cirA Colicin I receptor in Escherichia coli [P17315]

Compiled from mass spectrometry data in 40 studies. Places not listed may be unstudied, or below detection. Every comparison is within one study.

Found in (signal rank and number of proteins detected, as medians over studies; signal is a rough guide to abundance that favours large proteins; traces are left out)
- cultured cells (Escherichia coli with Escherichia virus T7) | no. 420 of 2700 (1 study)
- cultured cells | no. 630 of 1800 (26 studies, middle half 370 to 930)
- SNU-C5 cells (Homo sapiens with Escherichia coli) | no. 1800 of 9100 (1 study)
- biofilm | no. 1000 of 2100 (2 studies, 440 to 1600)

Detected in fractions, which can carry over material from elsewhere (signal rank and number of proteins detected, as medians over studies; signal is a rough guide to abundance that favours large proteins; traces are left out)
- culture medium (Escherichia phage lambda with Escherichia coli) | no. 52 of 1500 (1 study)
- cultured cells, membrane vesicles, gradient fraction 10 | no. 110 of 1100 (1 study)
- cultured cells, protein aggregates | no. 160 of 2400 (1 study)
- cultured cells, membrane vesicles | no. 130 of 1500 (1 study)
- cultured cells, extracellular vesicles | no. 88 of 580 (1 study)
- cultured cells, membrane vesicles, gradient fraction 8 | no. 180 of 2000 (1 study)
- cultured cells, membranes | no. 190 of 1600 (2 studies, 16 to 360)
- cultured cells, membrane vesicles, gradient fraction 11 | no. 230 of 1900 (1 study)
- cultured cells, membrane vesicles, gradient fraction 7 | no. 280 of 2000 (1 study)
- cultured cells, membrane vesicles, gradient fraction 6 | no. 360 of 2000 (1 study)
- cultured cells, soluble fraction | no. 530 of 2100 (1 study)
- cultured cells, membrane vesicles, gradient fraction 5 | no. 540 of 2000 (1 study)

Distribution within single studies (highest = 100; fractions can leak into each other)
- fractions of cultured cells: membrane vesicles 100, membrane vesicles, gradient fraction 10 96, membrane vesicles, gradient fraction 8 89, membrane vesicles, gradient fraction 11 68, down to membrane vesicles, gradient fraction 2 10
- fractions of cultured cells: Tris/SDS-soluble fraction 100, Tris/Triton X-100-soluble fraction 47

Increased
- dnaKJ and lon deletion vs wild type — Escherichia coli MG1655 cells grown in LB — 2.1-fold (n=2)
- fur deletion vs wild type, anaerobic growth — Escherichia coli K-12 MG1655 cells grown in MOPS glucose minimal medium — 140-fold (n=3)
- fur ryhB double deletion vs wild type, anaerobic growth — Escherichia coli K-12 MG1655 cells grown in MOPS glucose minimal medium — 17-fold (n=3)
- fur deletion vs wild type, aerobic growth — Escherichia coli K-12 MG1655 cells grown in MOPS glucose minimal medium — 270-fold (n=3)
- fur ryhB double deletion vs wild type, aerobic growth — Escherichia coli K-12 MG1655 cells grown in MOPS glucose minimal medium — 66-fold (n=3)
- 45 min outgrowth vs stationary phase (0 min) — Escherichia coli K-12 cells growing in LB — 11-fold (n=2)
- 90 min outgrowth vs stationary phase (0 min) — Escherichia coli K-12 cells growing in LB — 43-fold (n=2)
- hfq deletion vs wild type — Escherichia coli K-12 MG1655 cells grown in Gutnick minimal medium and nitrogen-starved for 24 h — 1.3-fold (n=3)
- K4M-derived strains (cnFDH) vs K4e parent (psFDH), during mevalonate production — formatotrophic engineered Escherichia coli strains carrying a mevalonate pathway plasmid, grown on formate and glucose — 10-fold (n=4)
- K4M* strain vs K4e parental strain, during mevalonate production — engineered formatotrophic Escherichia coli K4 strains carrying the mevalonate pathway plasmid — 5.8-fold (n=4)
- evolved K4Me1 vs K4e parental strain, during mevalonate production — engineered formatotrophic Escherichia coli K4 strains carrying the mevalonate pathway plasmid — 14-fold (n=4)
- evolved K4Me2 vs K4e parental strain, during mevalonate production — engineered formatotrophic Escherichia coli K4 strains carrying the mevalonate pathway plasmid — 12-fold (n=4)
- K4M* strain vs K4e parental strain — engineered formatotrophic Escherichia coli K4 strains — 2.4-fold (n=3); this study has 2 more such comparisons
- tolC ybjP double deletion vs wild type, stationary phase — Escherichia coli BW25113 cells grown in Mueller Hinton broth, stationary phase — quantified only in ΔtolC ΔybjP stationary (n=3)
- EPEC-0 infection (2 h) vs uninfected — human SNU-C5 colorectal cancer cells — 15-fold (n=2)
- EPEC-1 infection (2 h) vs uninfected — human SNU-C5 colorectal cancer cells — 79-fold (n=2)
- EPEC-2 infection (2 h) vs uninfected — human SNU-C5 colorectal cancer cells — 54-fold (n=2)
- EPEC-1 TirAA infection (2 h) vs uninfected — human SNU-C5 colorectal cancer cells — 85-fold (n=2)

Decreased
- ssrA deletion vs wild type, mid-log in LB — Escherichia coli MG1655 cultures — 1.6-fold (n=3)
- editing-deficient IleRS vs wild-type IleRS, both with clpB deletion and valine added — Escherichia coli K-12 cells — 4.1-fold (n=4)
- editing-deficient IleRS vs wild-type IleRS, both with clpB deletion and norvaline added — Escherichia coli K-12 cells — 5.8-fold (n=4)
- valine added vs no addition, editing-deficient IleRS with clpB deletion — Escherichia coli K-12 cells — 3.3-fold (n=4)
- norvaline added vs no addition, editing-deficient IleRS with clpB deletion — Escherichia coli K-12 cells — 3.2-fold (n=4); this study has 2 more such comparisons
- exponential phase vs lag phase — Escherichia coli K-12 DH5α cells grown in M9LB medium — 2.7-fold (n=3)
- exponential phase vs lag phase — OOPS interphase (protein-RNA adducts) from UV-cross-linked Escherichia coli K-12 DH5α cells grown in M9LB medium — 1.5-fold (n=3)
- lon E240K suppressor vs rnpA49 parent, both at 30 C — Escherichia coli K-12 MG1655 cultures — 2.4-fold (n=2)
- lon E240K suppressor vs rnpA49 parent, both at 40 C — Escherichia coli K-12 MG1655 cultures — 4.9-fold (n=2)
- 5x rnpA49 amplification vs rnpA49 parent, both at 30 C — Escherichia coli K-12 MG1655 cultures — 1.6-fold (n=2)
- 5x rnpA49 amplification vs rnpA49 parent, both at 40 C — Escherichia coli K-12 MG1655 cultures — 4.2-fold (n=2)
- Resc4 expression vs natural metC expression — soluble fraction of E. coli delta metC cells grown in minimal medium to stationary phase — 3.3-fold (n=3)

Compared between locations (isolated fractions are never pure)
- Tris/Triton X-100-soluble fraction vs Tris-soluble fraction — Escherichia coli K-12 MG1655 cells grown in LB to early stationary phase — quantified only in Triton-soluble (n=3)
- Tris/SDS-soluble fraction vs Tris-soluble fraction — Escherichia coli K-12 MG1655 cells grown in LB to early stationary phase — quantified only in SDS-soluble (n=3)
- outer membrane vesicles vs parent whole bacteria — Escherichia coli cultured cells — 7.2-fold higher (n=3)